Lysophosphatidylcholine acyltransferase 1 (LPCAT1) in Bos taurus

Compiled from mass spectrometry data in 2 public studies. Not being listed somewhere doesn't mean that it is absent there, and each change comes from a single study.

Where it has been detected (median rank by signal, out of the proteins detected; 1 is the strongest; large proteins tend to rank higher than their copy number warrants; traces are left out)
* granulosa cells	rank 1200 of 4100 (1 study)
* myoblasts	rank 1700 of 4800 (1 study)

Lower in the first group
* conventional differentiation medium vs undifferentiated myoblasts in myoblast medium [primary bovine myoblast lines derived from skeletal muscle and expanded in culture]: 2.4x (n=2)